# PF3D7_0420400, Ribosome-recycling factor in Plasmodium falciparum

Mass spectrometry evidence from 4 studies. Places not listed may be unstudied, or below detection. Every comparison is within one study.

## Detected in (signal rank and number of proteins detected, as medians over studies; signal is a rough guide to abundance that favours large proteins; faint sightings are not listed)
cultured cells (Plasmodium falciparum with Homo sapiens): no. 1000 of 2500 (1 study)
gametocytes: no. 1400 of 4300 (1 study)
cultured cells: no. 1500 of 3800 (2 studies, 1300 to 1700)
asexual blood stage (Plasmodium falciparum with Homo sapiens): no. 3000 of 5900 (1 study)